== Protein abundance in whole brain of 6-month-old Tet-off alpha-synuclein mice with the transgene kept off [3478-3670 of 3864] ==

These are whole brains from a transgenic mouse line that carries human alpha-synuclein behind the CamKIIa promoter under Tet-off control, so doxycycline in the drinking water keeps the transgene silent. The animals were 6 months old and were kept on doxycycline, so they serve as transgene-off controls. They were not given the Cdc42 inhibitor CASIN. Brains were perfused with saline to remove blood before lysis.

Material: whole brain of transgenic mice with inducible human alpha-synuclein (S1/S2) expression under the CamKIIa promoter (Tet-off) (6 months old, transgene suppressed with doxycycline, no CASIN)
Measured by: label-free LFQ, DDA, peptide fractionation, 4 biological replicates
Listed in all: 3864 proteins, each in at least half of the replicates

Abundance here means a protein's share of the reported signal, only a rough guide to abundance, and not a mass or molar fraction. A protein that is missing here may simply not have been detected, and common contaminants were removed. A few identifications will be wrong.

Bbs5, BBSome complex member BBS5; 6.8 ppm
Spock1, Testican-1; 6.8 ppm, seen in 2 of 4
Wdr35, WD repeat-containing protein 35; 6.8 ppm, seen in 3 of 4
Arhgap25, Rho GTPase-activating protein 25; 6.8 ppm, seen in 3 of 4
Septin10, Septin-10; 6.8 ppm, seen in 2 of 4
Atl3, Atlastin-3; 6.8 ppm, seen in 3 of 4
Rnf31, E3 ubiquitin-protein ligase RNF31; 6.7 ppm
Pdcl3, Phosducin-like protein 3; 6.7 ppm
Rtf1, RNA polymerase-associated protein RTF1 homolog; 6.7 ppm
Ppp1r12b, Protein phosphatase 1 regulatory subunit 12B; 6.7 ppm
Gprasp2, G-protein coupled receptor-associated sorting protein 2; 6.7 ppm, seen in 3 of 4
Nudt13, NAD(P)H pyrophosphatase NUDT13, mitochondrial; 6.7 ppm, seen in 2 of 4
Renbp, N-acylglucosamine 2-epimerase; 6.7 ppm, seen in 2 of 4
Seh1l, Nucleoporin SEH1; 6.7 ppm, seen in 3 of 4
Rad21, Double-strand-break repair protein rad21 homolog; 6.7 ppm
Habp4, Intracellular hyaluronan-binding protein 4; 6.7 ppm, seen in 3 of 4
Nrip3, Nuclear receptor-interacting protein 3; 6.6 ppm
Rcc1, Regulator of chromosome condensation; 6.6 ppm, seen in 2 of 4
Ergic1, Endoplasmic reticulum-Golgi intermediate compartment protein 1; 6.6 ppm
Rpn2, Dolichyl-diphosphooligosaccharide--protein glycosyltransferase subunit 2; 6.6 ppm
Dennd6b, Protein DENND6B; 6.6 ppm
Bcl2l13, Bcl-2-like protein 13; 6.6 ppm
Zswim8, Zinc finger SWIM domain-containing protein 8; 6.6 ppm
Cnpy4, Protein canopy homolog 4; 6.6 ppm, seen in 3 of 4
Bbs9, Protein PTHB1; 6.5 ppm, seen in 3 of 4
Nelfb, Negative elongation factor B; 6.5 ppm
Pofut2, GDP-fucose protein O-fucosyltransferase 2; 6.5 ppm, seen in 2 of 4
Mef2a, Myocyte-specific enhancer factor 2A; 6.5 ppm, seen in 2 of 4
Tjp1, Tight junction protein 1; 6.5 ppm, seen in 3 of 4
Prmt3, Protein arginine N-methyltransferase 3; 6.5 ppm
Micall1, MICAL-like protein 1; 6.5 ppm
Pqbp1, Polyglutamine-binding protein 1; 6.4 ppm, seen in 2 of 4
Tut1, Speckle targeted PIP5K1A-regulated poly(A) polymerase; 6.4 ppm, seen in 3 of 4
Cfap410, Cilia- and flagella-associated protein 410; 6.4 ppm, seen in 3 of 4
Inmt, Indolethylamine N-methyltransferase; 6.4 ppm, seen in 3 of 4
Grk6, G protein-coupled receptor kinase 6; 6.3 ppm
Tbc1d25, TBC1 domain family member 25; 6.3 ppm, seen in 2 of 4
Irf3, Interferon regulatory factor 3; 6.3 ppm, seen in 3 of 4
Otud4, OTU domain-containing protein 4; 6.3 ppm, seen in 3 of 4
Srpk1, SRSF protein kinase 1; 6.3 ppm, seen in 3 of 4
Lamtor1, Ragulator complex protein LAMTOR1; 6.3 ppm, seen in 2 of 4
Pde1c, Dual specificity calcium/calmodulin-dependent 3',5'-cyclic nucleotide phosphodiesterase 1C; 6.3 ppm, seen in 3 of 4
Zmym3, Zinc finger MYM-type protein 3; 6.3 ppm, seen in 2 of 4
Ap4b1, AP-4 complex subunit beta-1; 6.3 ppm, seen in 3 of 4
Nras, GTPase NRas; 6.3 ppm, seen in 2 of 4
Rcn1, Reticulocalbin-1; 6.3 ppm, seen in 3 of 4
Smarcd3, SWI/SNF-related matrix-associated actin-dependent regulator of chromatin subfamily D member 3; 6.2 ppm
Rab27b, Ras-related protein Rab-27B; 6.2 ppm, seen in 2 of 4
Rpap3, RNA polymerase II-associated protein 3; 6.2 ppm
Ncoa1, Nuclear receptor coactivator 1; 6.2 ppm, seen in 3 of 4
Chmp2a, Charged multivesicular body protein 2a; 6.2 ppm, seen in 3 of 4
Ptpre, Receptor-type tyrosine-protein phosphatase epsilon; 6.2 ppm, seen in 2 of 4
Rasa3, Ras GTPase-activating protein 3; 6.2 ppm, seen in 3 of 4
Wasf2, Actin-binding protein WASF2; 6.2 ppm
Exosc4, Exosome complex component RRP41; 6.1 ppm, seen in 3 of 4
Ctnna1, Catenin alpha-1; 6.1 ppm, seen in 3 of 4
Mrpl38, Large ribosomal subunit protein mL38; 6.1 ppm, seen in 2 of 4
Nolc1, Nucleolar and coiled-body phosphoprotein 1; 6.1 ppm, seen in 2 of 4
Arap2, Arf-GAP with Rho-GAP domain, ANK repeat and PH domain-containing protein 2; 6.1 ppm, seen in 3 of 4
Dnajb5, DnaJ homolog subfamily B member 5; 6 ppm
Nup98, Nuclear pore complex protein Nup98-Nup96; 6 ppm, seen in 3 of 4
Bod1l, Biorientation of chromosomes in cell division protein 1-like 1; 6 ppm
Tmem163, Transmembrane protein 163; 6 ppm, seen in 2 of 4
Rpap1, RNA polymerase II-associated protein 1; 6 ppm
Stk25, Serine/threonine-protein kinase 25; 6 ppm
Eif1ad, Probable RNA-binding protein EIF1AD; 6 ppm, seen in 3 of 4
Mycbp2, E3 ubiquitin-protein ligase MYCBP2; 6 ppm
Alcam, CD166 antigen; 5.9 ppm, seen in 2 of 4
Fbxo4, F-box only protein 4; 5.9 ppm, seen in 3 of 4
Oxnad1, Oxidoreductase NAD-binding domain-containing protein 1; 5.9 ppm, seen in 3 of 4
Gtf2b, Transcription initiation factor IIB; 5.9 ppm, seen in 3 of 4
Rae1, mRNA export factor; 5.9 ppm
Patl1, Protein PAT1 homolog 1; 5.9 ppm, seen in 2 of 4
Wdr18, WD repeat-containing protein 18; 5.9 ppm, seen in 2 of 4
Tbpl1, TATA box-binding protein-like 1; 5.9 ppm, seen in 2 of 4
Pelo, Protein pelota homolog; 5.8 ppm
Thyn1, Thymocyte nuclear protein 1; 5.8 ppm
Ankrd63, Ankyrin repeat domain-containing protein 63; 5.8 ppm
Ptpdc1, Protein tyrosine phosphatase domain-containing protein 1; 5.8 ppm, seen in 2 of 4
Nhsl2, NHS-like protein 2; 5.8 ppm
Pdk1, [Pyruvate dehydrogenase (acetyl-transferring)] kinase isozyme 1, mitochondrial; 5.8 ppm, seen in 2 of 4
Larp7, La-related protein 7; 5.8 ppm
Fer, Tyrosine-protein kinase Fer; 5.8 ppm
Znf598, E3 ubiquitin-protein ligase ZNF598; 5.8 ppm, seen in 3 of 4
Poglut1, Protein O-glucosyltransferase 1; 5.8 ppm, seen in 2 of 4
Mtmr3, Phosphatidylinositol-3,5-bisphosphate 3-phosphatase MTMR3; 5.7 ppm
Nlrp1b, NACHT, LRR and PYD domains-containing protein 1b allele 2; 5.7 ppm, seen in 3 of 4
Mrpl46, Large ribosomal subunit protein mL46; 5.7 ppm, seen in 3 of 4
Rdh14, Retinol dehydrogenase 14; 5.7 ppm, seen in 3 of 4
Cdc123, Translation initiation factor eIF2 assembly protein; 5.7 ppm, seen in 3 of 4
Sirt3, NAD-dependent protein deacetylase sirtuin-3; 5.7 ppm
Arfgap3, ADP-ribosylation factor GTPase-activating protein 3; 5.7 ppm, seen in 3 of 4
Cpne5/Cpne8, Copine-5; 5.7 ppm
Otulin, Ubiquitin thioesterase otulin; 5.7 ppm, seen in 2 of 4
Slc6a7, Sodium-dependent proline transporter; 5.7 ppm, seen in 2 of 4
Pcsk2, Neuroendocrine convertase 2; 5.7 ppm
Scfd2, Sec1 family domain-containing protein 2; 5.6 ppm, seen in 3 of 4
Mipep, Mitochondrial intermediate peptidase; 5.6 ppm, seen in 3 of 4
Nt5c1a, Cytosolic 5'-nucleotidase 1A; 5.5 ppm
Crebbp, Histone lysine acetyltransferase CREBBP; 5.5 ppm, seen in 3 of 4
Tcof1, Treacle protein; 5.5 ppm
Ulk3, Serine/threonine-protein kinase ULK3; 5.5 ppm
Lgi1, Leucine-rich glioma-inactivated protein 1; 5.5 ppm, seen in 3 of 4
Rab28, Ras-related protein Rab-28; 5.5 ppm, seen in 2 of 4
Rusf1, RUS family member 1; 5.5 ppm, seen in 2 of 4
Xpo6, Exportin-6; 5.5 ppm
Ablim1, Actin-binding LIM protein 1; 5.5 ppm
Kif21b, Kinesin-like protein KIF21B; 5.5 ppm
P03987, Ig gamma-3 chain C region; 5.4 ppm, seen in 2 of 4
Poldip3, Polymerase delta-interacting protein 3; 5.4 ppm, seen in 2 of 4
Kptn, KICSTOR complex protein kaptin; 5.4 ppm, seen in 2 of 4
Ntpcr, Cancer-related nucleoside-triphosphatase homolog; 5.4 ppm, seen in 2 of 4
Tab1, TGF-beta-activated kinase 1 and MAP3K7-binding protein 1; 5.4 ppm
Ptn, Pleiotrophin; 5.4 ppm, seen in 2 of 4
Cd2bp2, CD2 antigen cytoplasmic tail-binding protein 2; 5.4 ppm, seen in 3 of 4
Ubr5, E3 ubiquitin-protein ligase UBR5; 5.4 ppm, seen in 3 of 4
Magi2, Membrane-associated guanylate kinase, WW and PDZ domain-containing protein 2; 5.3 ppm, seen in 3 of 4
Txlna, Alpha-taxilin; 5.3 ppm
Pla2g15, Lysosomal phospholipase A and acyltransferase; 5.3 ppm, seen in 3 of 4
Rtkn, Rhotekin; 5.3 ppm, seen in 3 of 4
Dhx30, ATP-dependent RNA helicase DHX30; 5.3 ppm
Mtcl1, Microtubule cross-linking factor 1; 5.3 ppm, seen in 2 of 4
Castor1, Cytosolic arginine sensor for mTORC1 subunit 1; 5.3 ppm, seen in 2 of 4
F13a1, Coagulation factor XIII A chain; 5.3 ppm
Dock10, Dedicator of cytokinesis protein 10; 5.2 ppm, seen in 3 of 4
Q3TQI7, Splicing factor C9orf78 homolog; 5.2 ppm, seen in 3 of 4
Mast3, Microtubule-associated serine/threonine-protein kinase 3; 5.2 ppm, seen in 3 of 4
Dido1, Death-inducer obliterator 1; 5.2 ppm, seen in 3 of 4
Ankrd17, Ankyrin repeat domain-containing protein 17; 5.2 ppm, seen in 2 of 4
Cdkl5, Cyclin-dependent kinase-like 5; 5.2 ppm
Rapgefl1, Rap guanine nucleotide exchange factor-like 1; 5.1 ppm, seen in 3 of 4
Dhrs7, Dehydrogenase/reductase SDR family member 7; 5.1 ppm, seen in 2 of 4
Fdx1, Adrenodoxin, mitochondrial; 5.1 ppm
Senp8, Sentrin-specific protease 8; 5.1 ppm
Cand2, Cullin-associated NEDD8-dissociated protein 2; 5.1 ppm, seen in 3 of 4
Hao2, 2-Hydroxyacid oxidase 2; 5.1 ppm, seen in 2 of 4
Slc2a13, Proton myo-inositol cotransporter; 5.1 ppm, seen in 3 of 4
Svop, Synaptic vesicle 2-related protein; 5.1 ppm, seen in 2 of 4
Ipo13, Importin-13; 5.1 ppm
Nprl3, GATOR1 complex protein NPRL3; 5.1 ppm, seen in 2 of 4
Elavl3, ELAV-like protein 3; 5 ppm, seen in 2 of 4
Sf3a2, Splicing factor 3A subunit 2; 5 ppm, seen in 2 of 4
Sphkap, A-kinase anchor protein SPHKAP; 5 ppm
Otud7a, OTU domain-containing protein 7A; 5 ppm, seen in 2 of 4
Tp53bp2, Apoptosis-stimulating of p53 protein 2; 5 ppm, seen in 2 of 4
Ash2l, Set1/Ash2 histone methyltransferase complex subunit ASH2; 5 ppm, seen in 2 of 4
Nkiras2, NF-kappa-B inhibitor-interacting Ras-like protein 2; 5 ppm, seen in 2 of 4
Ighg2b, Immunoglobulin heavy constant gamma 2B; 5 ppm, seen in 2 of 4
Cfap20, Cilia- and flagella-associated protein 20; 5 ppm, seen in 2 of 4
Nubp1, Cytosolic Fe-S cluster assembly factor NUBP1; 4.9 ppm
Tubb1, Tubulin beta-1 chain; 4.9 ppm, seen in 2 of 4
Clmn, Calmin; 4.9 ppm, seen in 2 of 4
Rgs12, Regulator of G-protein signaling 12; 4.9 ppm, seen in 3 of 4
Tdrd7, Tudor domain-containing protein 7; 4.8 ppm, seen in 3 of 4
Brat1, Integrator complex assembly factor BRAT1; 4.8 ppm
Cdr2, Cerebellar degeneration-related protein 2; 4.8 ppm, seen in 3 of 4
Tle3, Transducin-like enhancer protein 3; 4.8 ppm, seen in 2 of 4
Cep41, Centrosomal protein of 41 kDa; 4.8 ppm, seen in 3 of 4
Dpp10, Inactive dipeptidyl peptidase 10; 4.8 ppm
Pus7, Pseudouridylate synthase 7 homolog; 4.7 ppm, seen in 2 of 4
Cnot3, CCR4-NOT transcription complex subunit 3; 4.7 ppm, seen in 2 of 4
Tle1, Transducin-like enhancer protein 1; 4.7 ppm, seen in 3 of 4
Prkaa2, 5'-AMP-activated protein kinase catalytic subunit alpha-2; 4.7 ppm, seen in 2 of 4
Hexim1, Protein HEXIM1; 4.7 ppm
Znf330, Zinc finger protein 330; 4.7 ppm, seen in 2 of 4
Q9D7E4, UPF0449 protein C19orf25 homolog; 4.7 ppm
Anks1a, Ankyrin repeat and SAM domain-containing protein 1A; 4.7 ppm, seen in 2 of 4
Tubgcp4, Gamma-tubulin complex component 4; 4.7 ppm
Rbmx/Rbmxl1, RNA-binding motif protein, X chromosome; 4.6 ppm, seen in 2 of 4
Map3k7, Mitogen-activated protein kinase kinase kinase 7; 4.6 ppm
Ric8b, Chaperone Ric-8B; 4.6 ppm
Sntb1, Beta-1-syntrophin; 4.6 ppm, seen in 2 of 4
Stag2, Cohesin subunit SA-2; 4.6 ppm
Ccdc50, Coiled-coil domain-containing protein 50; 4.6 ppm, seen in 2 of 4
Gpt2, Alanine aminotransferase 2; 4.6 ppm, seen in 3 of 4
Mindy2, Ubiquitin carboxyl-terminal hydrolase MINDY-2; 4.6 ppm
Pde4dip, Myomegalin; 4.5 ppm
Sos2, Son of sevenless homolog 2; 4.5 ppm, seen in 2 of 4
Unc119b, Protein unc-119 homolog B; 4.4 ppm, seen in 3 of 4
Coq8a, Atypical kinase COQ8A, mitochondrial; 4.4 ppm, seen in 3 of 4
Rbck1, RanBP-type and C3HC4-type zinc finger-containing protein 1; 4.4 ppm, seen in 3 of 4
Mettl3, N(6)-adenosine-methyltransferase catalytic subunit METTL3; 4.4 ppm, seen in 2 of 4
Ift25, Intraflagellar transport protein 25 homolog; 4.4 ppm
Rfx3, Transcription factor RFX3; 4.4 ppm, seen in 2 of 4
Inppl1, Phosphatidylinositol 3,4,5-trisphosphate 5-phosphatase 2; 4.4 ppm, seen in 3 of 4
Sparc, SPARC; 4.4 ppm, seen in 2 of 4
Josd2, Josephin-2; 4.3 ppm, seen in 2 of 4
Vhl, von Hippel-Lindau disease tumor suppressor; 4.3 ppm, seen in 2 of 4
Mecp2, Methyl-CpG-binding protein 2; 4.3 ppm
Nop58, Nucleolar protein 58; 4.3 ppm, seen in 2 of 4
Pycard, Apoptosis-associated speck-like protein containing a CARD; 4.3 ppm, seen in 3 of 4
Ag2, Uncharacterized protein C11orf96 homolog; 4.2 ppm, seen in 2 of 4
Actn2, Alpha-actinin-2; 4.2 ppm